**Mus musculus Fmc1 (Protein FMC1 homolog)**

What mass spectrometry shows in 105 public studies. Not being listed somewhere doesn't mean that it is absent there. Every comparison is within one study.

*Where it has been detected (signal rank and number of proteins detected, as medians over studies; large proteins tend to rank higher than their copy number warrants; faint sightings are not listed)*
  brown adipose tissue; rank 1200 of 6000 (5 studies, 960 to 1900)
  left ventricle; rank 1600 of 4900 (4 studies, 1200 to 2200)
  C2C12 myotubes; rank 1500 of 3600 (1 study)
  spinal cord stem cell cultures; rank 2300 of 7700 (1 study)
  adipose tissue; rank 2100 of 6500 (1 study)
  cardiomyocytes; rank 2000 of 5800 (2 studies, 1900 to 2200)
  skeletal muscle fibers; rank 1200 of 1800 (1 study)
  hematopoietic progenitor cells; rank 2200 of 6600 (1 study)
  right ventricle; rank 2000 of 5000 (2 studies, 1900 to 2000)
  subcutaneous adipose tissue; rank 2700 of 8700 (1 study)
  heart; rank 2000 of 4800 (14 studies, middle half 1200 to 2300)
  heart left ventricle; rank 2100 of 4600 (2 studies, 1800 to 2500)
  heart infarct border zone; rank 1700 of 2900 (1 study)
  J774A.1 cells; rank 2500 of 5900 (1 study)
  BMA3.1A7 cells; rank 2400 of 5500 (1 study)
  immortalized bone marrow-derived macrophages; rank 2500 of 5700 (2 studies, 2300 to 2700)
  intestinal epithelial cells; rank 2900 of 7300 (1 study)
  visceral adipose tissue; rank 3300 of 8700 (1 study)
  soleus muscle; rank 2400 of 4200 (3 studies, 1800 to 3000)
  quadriceps muscle; rank 2500 of 4000 (1 study)
  RAW264.7 cells; rank 3200 of 6200 (1 study)
  embryonic stem cells; rank 3100 of 5700 (2 studies, 1400 to 4800)
  stomach; rank 3800 of 7700 (1 study)
  cardiac outflow tract; rank 3400 of 6200 (1 study)
  gastrocnemius muscle; rank 3000 of 4700 (2 studies, 2700 to 3300)
  subcutaneous white adipose tissue; rank 3700 of 6900 (2 studies, 3300 to 4000)
  kidney tubules; rank 3400 of 6100 (2 studies, 2900 to 4000)
  small intestine epithelium; rank 3200 of 4900 (1 study)
  CD4+ T cells; rank 3600 of 6100 (3 studies, 3500 to 4100)
  BV-2 cells; rank 4100 of 7100 (2 studies, 3500 to 4600)
  T cells; rank 4200 of 7400 (1 study)
  blood progenitor cells; rank 4400 of 8300 (1 study)
  B16-F10 cells; rank 4200 of 7400 (1 study)
  splenic red pulp macrophages; rank 3900 of 6400 (1 study)
  liver; rank 3900 of 6400 (17 studies, middle half 3200 to 4300)
  NIH-3T3 cells; rank 4100 of 6800 (1 study)
  left atrium; rank 3700 of 5500 (1 study)
  LM3 cells; rank 4000 of 5800 (1 study)
  primary neurons; rank 5000 of 9200 (1 study)
  kidney; rank 4700 of 7700 (4 studies, 1500 to 7000)
  colon epithelium (Mus musculus with Citrobacter rodentium); rank 4300 of 6300 (1 study)
  CD8+ T cells; rank 4600 of 6800 (3 studies, 3300 to 4700)
  embryonic fibroblasts; rank 5100 of 8500 (4 studies, 4800 to 5800)
  ML-1 cells; rank 4600 of 7000 (1 study)
  IMG microglial cells; rank 5100 of 8100 (1 study)
  cytotoxic T cells; rank 4600 of 6600 (1 study)
  bone marrow-derived macrophages; rank 5200 of 8000 (2 studies, 4900 to 5500)
  pancreatic cancer cells; rank 4900 of 7100 (1 study)
  colon; rank 6100 of 9400 (2 studies, 5700 to 6400)
  neuroblastoma tumor; rank 5700 of 8200 (2 studies, 4400 to 7000)

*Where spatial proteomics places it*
  mitochondrion; liver

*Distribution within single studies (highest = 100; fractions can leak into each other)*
  right ventricle 100, left ventricle 89, left atrium 30, right atrium 16

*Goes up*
  anti-IgM (40 h) vs naive [B cells purified from lymph nodes of adult C57BL/6 mice]: 2.1-fold (n=3)
  anti-IgM + anti-CD40 (40 h) vs naive [B cells purified from lymph nodes of adult C57BL/6 mice]: 3-fold (n=3)
  anti-IgM + anti-CD40 + IL-4 (40 h) vs naive [B cells purified from lymph nodes of adult C57BL/6 mice]: 3.2-fold (n=3)
  anti-IgM + IL-4 (40 h) vs naive [B cells purified from lymph nodes of adult C57BL/6 mice]: 3.7-fold (n=3)
  CD3/CD28 activation for 48 h vs non-stimulated, empty vector [primary CD4+ T cells from mice transduced with an empty vector]: 1.8-fold (n=4)
  CYLD-deficient vs wild-type, day 4 of reprogramming [mouse embryonic fibroblasts and early iPSC colonies during reprogramming with Yamanaka factors]: 1.8-fold (n=3)
  day 3 vs day 0 of reprogramming, wild-type [mouse embryonic fibroblasts and early iPSC colonies during reprogramming with Yamanaka factors]: 2.2-fold (n=3)
  COX10 knockout vs wild type [gastrocnemius muscle of adult male mice]: 3.7-fold (n=3)
  young plasma sEV injection vs PBS injection [kidney of 21-month-old male C57BL/6J mice]: 1.8-fold (n=4)
  4 weeks vs 1 week of age [kidney of C57BL/6J mice]: 2.1-fold (n=10)
  IMT vs vehicle, both on a chow diet [liver tissue of adult male C57BL/6N mice on a chow diet]: 2-fold (n=3)
  IMT vs vehicle, both on a high-fat diet [liver tissue of adult male C57BL/6N mice on a high-fat diet]: 2.6-fold (n=3)
  IMT vs vehicle, both on a high-fat diet [ultrapure mitochondria isolated from liver of adult male C57BL/6N mice on a high-fat diet]: 1.8-fold (n=3)
  liver-specific Lonp1 knockout vs wild type [liver of mice]: 3.8-fold (n=3)
  cold (5 °C) vs thermoneutral (30 °C), 3 weeks [subcutaneous white adipose tissue of male C57BL/6J mice]: 2.6-fold (n=5)

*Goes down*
  anti-CD40 (40 h) vs naive [B cells purified from lymph nodes of adult C57BL/6 mice]: quantified only in naive (n=3)
  Compound 27 Elovl1 inhibitor (7 days) vs vehicle [membrane fraction of bone marrow cells from INR leukemic mice co-cultured with bone marrow endothelial cells]: 2.6-fold (n=3)
  Usp30 knockout vs wild type, both restimulated with anti-CD3 for 4.5 h [in vitro activated cytotoxic T lymphocytes from mouse, maintained in IL-2]: 26-fold (n=4)
  2iL to serum/LIF for 1 day vs 2iL [mouse E14Tg2a embryonic stem cells]: 1.8-fold (n=3)
  Pam3CSK4 priming then transfected Kdo2-lipid A vs untreated [immortalized bone-marrow-derived macrophages from mice]: 2.1-fold (n=3)
  Pam3CSK4 priming then transfected lipid IVa vs untreated [immortalized bone-marrow-derived macrophages from mice]: 2-fold (n=3)
  advanced NASH (fibrotic) vs normal [liver of mice]: 1.8-fold (n=8)
  Neisseria OMVs (50 µg/mL, 24 h) vs PBS [mouse macrophages in culture]: 2.3-fold (n=3)
  Pkp2 conditional knockout vs control [right ventricle of mice]: 1.9-fold (n=5)

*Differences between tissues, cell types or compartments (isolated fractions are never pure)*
  kidney vs liver, ZT4 [Mus musculus nuclear extract]: 2.3-fold higher (n=3)
  left atrium vs left ventricle [heart tissue of mice]: 2.9-fold lower (n=3)
  lung vs kidney [Mus musculus]: quantified only in kidney (n=3)
  right atrium vs right ventricle [heart tissue of mice]: 6.1-fold lower (n=3)